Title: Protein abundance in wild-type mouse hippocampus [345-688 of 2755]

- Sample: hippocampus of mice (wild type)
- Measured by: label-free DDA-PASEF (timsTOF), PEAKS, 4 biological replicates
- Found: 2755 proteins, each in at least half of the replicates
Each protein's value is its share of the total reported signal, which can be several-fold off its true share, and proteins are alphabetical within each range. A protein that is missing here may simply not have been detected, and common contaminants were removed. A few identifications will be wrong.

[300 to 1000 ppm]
Acsl6 (Long-chain-fatty-acid--CoA ligase 6); Actn1 (Alpha-actinin-1); Ak1 (Adenylate kinase isoenzyme 1); Aldh1l1 (Cytosolic 10-formyltetrahydrofolate dehydrogenase); Aldh2 (Aldehyde dehydrogenase, mitochondrial); Aldh6a1 (Methylmalonate-semialdehyde/malonate-semialdehyde dehydrogenase [acylating], mitochondrial); Anxa6 (Annexin A6); Ap2s1 (AP-2 complex subunit sigma); Atp5mg (ATP synthase F(0) complex subunit g, mitochondrial); Atp5mk (ATP synthase F(0) complex subunit k, mitochondrial); Atp6v1d (V-type proton ATPase subunit D); Atp6v1f (V-type proton ATPase subunit F); Atp8a1 (Phospholipid-transporting ATPase IA); Bsn (Protein bassoon); Cadm4 (Cell adhesion molecule 4); Calb2 (Calretinin); Cap2 (Adenylyl cyclase-associated protein 2); Capza2 (F-actin-capping protein subunit alpha-2); Cct2 (T-complex protein 1 subunit beta); Cct3 (T-complex protein 1 subunit gamma); Cct4 (T-complex protein 1 subunit delta); Cct5 (T-complex protein 1 subunit epsilon); Cct6a (T-complex protein 1 subunit zeta); Cd81 (CD81 antigen); Cisd1 (CDGSH iron-sulfur domain-containing protein 1); Clta (Clathrin light chain A); Cltb (Clathrin light chain B); Cnrip1 (CB1 cannabinoid receptor-interacting protein 1); Cntnap1 (Contactin-associated protein 1).
Cox6c (Cytochrome c oxidase subunit 6C); Cplx2 (Complexin-2); Ctsd (Cathepsin D); Cttn (Src substrate cortactin); Cyfip2 (Cytoplasmic FMR1-interacting protein 2); Cyrib (CYFIP-related Rac1 interactor B); Dctn2 (Dynactin subunit 2); Ddx39b (Spliceosome RNA helicase Ddx39b); Ddx5 (Probable ATP-dependent RNA helicase DDX5); Dlg2 (Disks large homolog 2); Dlst (Dihydrolipoyllysine-residue succinyltransferase component of 2-oxoglutarate dehydrogenase complex, mitochondrial); Dnajc6 (Auxilin); Echs1 (Enoyl-CoA hydratase, mitochondrial); Eef1b (Elongation factor 1-beta); Epb41l3 (Band 4.1-like protein 3); Gdap1 (Ganglioside-induced differentiation-associated protein 1); Glo1 (Lactoylglutathione lyase); Gnaq (Guanine nucleotide-binding protein G(q) subunit alpha); Gnb2 (Guanine nucleotide-binding protein G(I)/G(S)/G(T) subunit beta-2); H1-4 (Histone H1.4); H2bc7 (Histone H2B type 1-F/J/L); Hbb-b2 (Hemoglobin subunit beta-2); Hint1 (Adenosine 5'-monophosphoramidase HINT1); Hnrnpa1 (Heterogeneous nuclear ribonucleoprotein A1); Hnrnpc (Heterogeneous nuclear ribonucleoproteins C1/C2); Hspa2 (Heat shock-related 70 kDa protein 2); Icam5 (Intercellular adhesion molecule 5); Impa1 (Inositol monophosphatase 1); Kif21a (Kinesin-like protein KIF21A).
Lmnb2 (Lamin-B2); Map2k1 (Dual specificity mitogen-activated protein kinase kinase 1); Map4 (Microtubule-associated protein 4); Matr3 (Matrin-3); Mtatp8 (ATP synthase F(0) complex subunit 8); Myh10 (Myosin-10); Myl6 (Myosin light polypeptide 6); Napa (Alpha-soluble NSF attachment protein); Napg (Gamma-soluble NSF attachment protein); Ncl (Nucleolin); Ndufa8 (NADH dehydrogenase [ubiquinone] 1 alpha subcomplex subunit 8); Ndufa9 (NADH dehydrogenase [ubiquinone] 1 alpha subcomplex subunit 9, mitochondrial); Ndufs8 (NADH dehydrogenase [ubiquinone] iron-sulfur protein 8, mitochondrial); Nfasc (Neurofascin); Nme2 (Nucleoside diphosphate kinase B); Nudt3 (Diphosphoinositol polyphosphate phosphohydrolase 1); P4hb (Protein disulfide-isomerase); Pc (Pyruvate carboxylase, mitochondrial); Pcbp1 (Poly(rC)-binding protein 1); Pea15 (Astrocytic phosphoprotein PEA-15); Pfkl (ATP-dependent 6-phosphofructokinase, liver type); Pgm1 (Phosphoglucomutase-1); Pgm2l1 (Glucose 1,6-bisphosphate synthase); Phb2 (Prohibitin-2); Phgdh (D-3-phosphoglycerate dehydrogenase); Plcb1 (1-phosphatidylinositol 4,5-bisphosphate phosphodiesterase beta-1); Ppib (Peptidyl-prolyl cis-trans isomerase B); Ppp3cb (Serine/threonine-protein phosphatase 2B catalytic subunit beta isoform); Prdx3 (Thioredoxin-dependent peroxide reductase, mitochondrial).
Prkcb (Protein kinase C beta type); Psd3 (PH and SEC7 domain-containing protein 3); Psma6 (Proteasome subunit alpha type-6); Psmb3 (Proteasome subunit beta type-3); Psmb4 (Proteasome subunit beta type-4); Pura (Transcriptional activator protein Pur-alpha); Rab1a (Ras-related protein Rab-1A); Rab1b (Ras-related protein Rab-1B); Rhoa (Transforming protein RhoA); Rpl13 (Large ribosomal subunit protein eL13); Rpl18 (Large ribosomal subunit protein eL18); Rpl24 (Large ribosomal subunit protein eL24); Rpl4 (Large ribosomal subunit protein uL4); Rpl7 (Large ribosomal subunit protein uL30); Rpl7a (Large ribosomal subunit protein eL8); Rps2 (Small ribosomal subunit protein uS5); Rps8 (Small ribosomal subunit protein eS8); Scamp5 (Secretory carrier-associated membrane protein 5); Scrn1 (Secernin-1); Sec31a (Protein transport protein Sec31A); Septin5 (Septin-5); Sirpa (Tyrosine-protein phosphatase non-receptor type substrate 1); Slc17a7 (Vesicular glutamate transporter 1); Slc6a1 (Sodium- and chloride-dependent GABA transporter 1); Srcin1 (SRC kinase signaling inhibitor 1); Srsf1 (Serine/arginine-rich splicing factor 1); Stmn1 (Stathmin); Suclg1 (Succinate--CoA ligase [ADP/GDP-forming] subunit alpha, mitochondrial); Taldo1 (Transaldolase).
Tcp1 (T-complex protein 1 subunit alpha); Tom1 (Target of Myb1 membrane trafficking protein); Tomm70 (Mitochondrial import receptor subunit TOM70); Tpp2 (Tripeptidyl-peptidase 2); Uqcrh (Cytochrome b-c1 complex subunit 6, mitochondrial); Vps35 (Vacuolar protein sorting-associated protein 35); Wdr7 (WD repeat-containing protein 7).

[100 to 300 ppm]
Aars1 (Alanine--tRNA ligase, cytoplasmic); Abi1 (Abl interactor 1); Abr (Active breakpoint cluster region-related protein); Acaa2 (3-ketoacyl-CoA thiolase, mitochondrial); Acly (ATP-citrate synthase); Acsbg1 (Long-chain-fatty-acid--CoA ligase ACSBG1); Actn4 (Alpha-actinin-4); Acyp1 (Acylphosphatase-1); Agk (Acylglycerol kinase, mitochondrial); Ahcy (Adenosylhomocysteinase); Ak5 (Adenylate kinase isoenzyme 5); Akr1a1 (Aldo-keto reductase family 1 member A1); Akr1b1 (Aldo-keto reductase family 1 member B1); Alcam (CD166 antigen); Aldh7a1 (Alpha-aminoadipic semialdehyde dehydrogenase); Anp32a (Acidic leucine-rich nuclear phosphoprotein 32 family member A); Anxa5 (Annexin A5); Ap1b1 (AP-1 complex subunit beta-1); Ap3d1 (AP-3 complex subunit delta-1); Apoa1 (Apolipoprotein A-I); Apoe (Apolipoprotein E); Aqp4 (Aquaporin-4); Arpc5 (Actin-related protein 2/3 complex subunit 5); Arpc5l (Actin-related protein 2/3 complex subunit 5-like protein); Atp5f1e (ATP synthase F(1) complex subunit epsilon, mitochondrial).
Atp5if1 (ATPase inhibitor, mitochondrial); Atp6v0c (V-type proton ATPase 16 kDa proteolipid subunit c); Atp6v1g2 (V-type proton ATPase subunit G 2); Baiap2 (BAR/IMD domain-containing adapter protein 2); Bcas1 (Breast carcinoma-amplified sequence 1 homolog); Bsg (Basigin); Cacna2d1 (Voltage-dependent calcium channel subunit alpha-2/delta-1); Cacng8 (Voltage-dependent calcium channel gamma-8 subunit); Cadm2 (Cell adhesion molecule 2); Cadm3 (Cell adhesion molecule 3); Camk2d (Calcium/calmodulin-dependent protein kinase type II subunit delta); Caskin1 (Caskin-1); Cbr1 (Carbonyl reductase [NADPH] 1); Cct7 (T-complex protein 1 subunit eta); Cdc42 (Cell division control protein 42 homolog); Cdc42bpb (Serine/threonine-protein kinase MRCK beta); Cndp2 (Cytosolic non-specific dipeptidase); Copa (Coatomer subunit alpha); Coro1c (Coronin-1C); Cotl1 (Coactosin-like protein); Cox6a1 (Cytochrome c oxidase subunit 6A1, mitochondrial); Cpe (Carboxypeptidase E); Cplx1 (Complexin-1); Csrp1 (Cysteine and glycine-rich protein 1); Ctnna2 (Catenin alpha-2).
Ctnnb1 (Catenin beta-1); Dars1 (Aspartate--tRNA ligase, cytoplasmic); Dbnl (Drebrin-like protein); Dctn1 (Dynactin subunit 1); Ddah1 (N(G),N(G)-dimethylarginine dimethylaminohydrolase 1); Ddb1 (DNA damage-binding protein 1); Ddx3x (ATP-dependent RNA helicase DDX3X); Dhx9 (ATP-dependent RNA helicase A); Dnajc5 (DnaJ homolog subfamily C member 5); Drg2 (Developmentally-regulated GTP-binding protein 2); Dync1li1 (Cytoplasmic dynein 1 light intermediate chain 1); Dynlrb1 (Dynein light chain roadblock-type 1); Eef1d (Elongation factor 1-delta); Ehd3 (EH domain-containing protein 3); Erp29 (Endoplasmic reticulum resident protein 29); Etfa (Electron transfer flavoprotein subunit alpha, mitochondrial); Fabp3 (Fatty acid-binding protein, heart); Fus (RNA-binding protein FUS); Gars1 (Glycine--tRNA ligase); Gatd3 (Glutamine amidotransferase-like class 1 domain-containing protein 3, mitochondrial); Glod4 (Glyoxalase domain-containing protein 4); Gmfb (Glia maturation factor beta); Gnai2 (Guanine nucleotide-binding protein G(i) subunit alpha-2); Gng2 (Guanine nucleotide-binding protein G(I)/G(S)/G(O) subunit gamma-2); Gpd1 (Glycerol-3-phosphate dehydrogenase [NAD(+)], cytoplasmic).
Gpd1l (Glycerol-3-phosphate dehydrogenase 1-like protein); Gprin1 (G protein-regulated inducer of neurite outgrowth 1); Gsn (Gelsolin); H1-0 (Histone H1.0); H1-2 (Histone H1.2); Hadhb (Trifunctional enzyme subunit beta, mitochondrial); Hapln1 (Hyaluronan and proteoglycan link protein 1); Hmgb1 (High mobility group protein B1); Hnrnpab (Heterogeneous nuclear ribonucleoprotein A/B); Hnrnpd (Heterogeneous nuclear ribonucleoprotein D0); Hnrnpl (Heterogeneous nuclear ribonucleoprotein L); Hnrnpm (Heterogeneous nuclear ribonucleoprotein M); Homer1 (Homer protein homolog 1); Hpcal4 (Hippocalcin-like protein 4); Hprt1 (Hypoxanthine-guanine phosphoribosyltransferase); Idh2 (Isocitrate dehydrogenase [NADP], mitochondrial); Idh3g (Isocitrate dehydrogenase [NAD] subunit gamma 1, mitochondrial); Ilf2 (Interleukin enhancer-binding factor 2); Itm2c (Integral membrane protein 2C); Itpka (Inositol-trisphosphate 3-kinase A); Kcnab2 (Voltage-gated potassium channel subunit beta-2); Kctd12 (BTB/POZ domain-containing protein KCTD12); Kif2a (Kinesin-like protein KIF2A); Kpnb1 (Importin subunit beta-1); L1cam (Neural cell adhesion molecule L1).
Lasp1 (LIM and SH3 domain protein 1); Lgi1 (Leucine-rich glioma-inactivated protein 1); Lrp1 (Prolow-density lipoprotein receptor-related protein 1); Ly6h (Lymphocyte antigen 6H); Mapre3 (Microtubule-associated protein RP/EB family member 3); Marcks (Myristoylated alanine-rich C-kinase substrate); Marcksl1 (MARCKS-related protein); Mgst3 (Glutathione S-transferase 3, mitochondrial); Mtch2 (Mitochondrial carrier homolog 2); Mtco1 (Cytochrome c oxidase subunit 1); Myef2 (Myelin expression factor 2); Myh9 (Myosin-9); Myl12b (Myosin regulatory light chain 12B); Nars1 (Asparagine--tRNA ligase, cytoplasmic); Nbea (Neurobeachin); Ndufa7 (NADH dehydrogenase [ubiquinone] 1 alpha subcomplex subunit 7); Ndufb5 (NADH dehydrogenase [ubiquinone] 1 beta subcomplex subunit 5, mitochondrial); Ndufb7 (NADH dehydrogenase [ubiquinone] 1 beta subcomplex subunit 7); Ndufb8 (NADH dehydrogenase [ubiquinone] 1 beta subcomplex subunit 8, mitochondrial); Ndufs4 (NADH dehydrogenase [ubiquinone] iron-sulfur protein 4, mitochondrial); Ndufs6 (NADH dehydrogenase [ubiquinone] iron-sulfur protein 6, mitochondrial); Negr1 (Neuronal growth regulator 1); Nipsnap1 (Protein NipSnap homolog 1); Npm1 (Nucleophosmin); Nrgn (Neurogranin).
Nrxn1 (Neurexin-1); Nsfl1c (NSFL1 cofactor p47); Nt5dc3 (5'-nucleotidase domain-containing protein 3); Ntm (Neurotrimin); Ola1 (Obg-like ATPase 1); Pafah1b1 (Platelet-activating factor acetylhydrolase IB subunit beta); Pafah1b2 (Platelet-activating factor acetylhydrolase IB subunit alpha2); Pcbp2 (Poly(rC)-binding protein 2); Pcmt1 (Protein-L-isoaspartate(D-aspartate) O-methyltransferase); Pcp4 (Calmodulin regulator protein PCP4); Pcsk1n (ProSAAS); Pde2a (cGMP-dependent 3',5'-cyclic phosphodiesterase); Pdia6 (Protein disulfide-isomerase A6); Pdxp (Chronophin); Pgls (6-phosphogluconolactonase); Pgrmc1 (Membrane-associated progesterone receptor component 1); Phyhipl (Phytanoyl-CoA hydroxylase-interacting protein-like); Pitpna (Phosphatidylinositol transfer protein alpha isoform); Plec (Plectin); Ppa1 (Inorganic pyrophosphatase); Ppm1a (Protein phosphatase 1A); Ppm1e (Protein phosphatase 1E); Ppp1r7 (Protein phosphatase 1 regulatory subunit 7); Ppp1r9b (Neurabin-2); Ppp2r2a (Serine/threonine-protein phosphatase 2A 55 kDa regulatory subunit B alpha isoform).
Prkar2b (cAMP-dependent protein kinase type II-beta regulatory subunit); Prkce (Protein kinase C epsilon type); Prxl2a (Peroxiredoxin-like 2A); Psat1 (Phosphoserine aminotransferase); Psma3 (Proteasome subunit alpha type-3); Psma4 (Proteasome subunit alpha type-4); Psma5 (Proteasome subunit alpha type-5); Psma7 (Proteasome subunit alpha type-7); Psmb5 (Proteasome subunit beta type-5); Psmb6 (Proteasome subunit beta type-6); Psmd2 (26S proteasome non-ATPase regulatory subunit 2); Psmd3 (26S proteasome non-ATPase regulatory subunit 3); Ptges3 (Prostaglandin E synthase 3); Ptk2b (Protein-tyrosine kinase 2-beta); Ptms (Parathymosin); Ptpa (Serine/threonine-protein phosphatase 2A activator); Qdpr (Dihydropteridine reductase); Rab10 (Ras-related protein Rab-10); Rab5c (Ras-related protein Rab-5C); Rab6b (Ras-related protein Rab-6B); Ranbp1 (Ran-specific GTPase-activating protein); Rbmxl1 (RNA binding motif protein, X-linked-like-1); Rhob (Rho-related GTP-binding protein RhoB); Rph3a (Rabphilin-3A); Rpl14 (Large ribosomal subunit protein eL14).
Rpl23a (Large ribosomal subunit protein uL23); Rpl27a (Large ribosomal subunit protein uL15); Rpl5 (Large ribosomal subunit protein uL18); Rpl6 (Large ribosomal subunit protein eL6); Rplp0 (Large ribosomal subunit protein uL10); Rplp2 (Large ribosomal subunit protein P2); Rps15a (Small ribosomal subunit protein uS8); Rps16 (Small ribosomal subunit protein uS9); Rps18 (Small ribosomal subunit protein uS13); Rps25 (Small ribosomal subunit protein eS25); Rps28 (Small ribosomal subunit protein eS28); Rps3a (Small ribosomal subunit protein eS1); Rps4x (Small ribosomal subunit protein eS4); Rps9 (Small ribosomal subunit protein uS4); Rpsa (Small ribosomal subunit protein uS2); Rufy3 (Protein RUFY3); Samm50 (Sorting and assembly machinery component 50 homolog); Sars1 (Serine--tRNA ligase, cytoplasmic); Scamp1 (Secretory carrier-associated membrane protein 1); Sdhc (Succinate dehydrogenase cytochrome b560 subunit, mitochondrial); Septin11 (Septin-11); Septin3 (Neuronal-specific septin-3); Septin8 (Septin-8); Sfpq (Splicing factor, proline- and glutamine-rich); Sfxn1 (Sideroflexin-1).
Sfxn5 (Sideroflexin-5); Sh3bgrl (Adapter Sh3bgrl); Sh3bgrl3 (SH3 domain-binding glutamic acid-rich-like protein 3); Sh3glb2 (Endophilin-B2); Skp1 (S-phase kinase-associated protein 1); Slc2a3 (Solute carrier family 2, facilitated glucose transporter member 3); Slc6a11 (Sodium- and chloride-dependent GABA transporter 3); Slc6a17 (Sodium-dependent neutral amino acid transporter SLC6A17); Srr (Serine racemase); St13 (Hsc70-interacting protein); Syncrip (Heterogeneous nuclear ribonucleoprotein Q); Tbcb (Tubulin-folding cofactor B); Thop1 (Thimet oligopeptidase); Tmod2 (Tropomodulin-2); Tnc (Tenascin); Tpt1 (Translationally-controlled tumor protein); Uba2 (SUMO-activating enzyme subunit 2); Uchl3 (Ubiquitin carboxyl-terminal hydrolase isozyme L3); Uqcr10 (Cytochrome b-c1 complex subunit 9); Vat1 (Synaptic vesicle membrane protein VAT-1 homolog); Wasf1 (Actin-binding protein WASF1).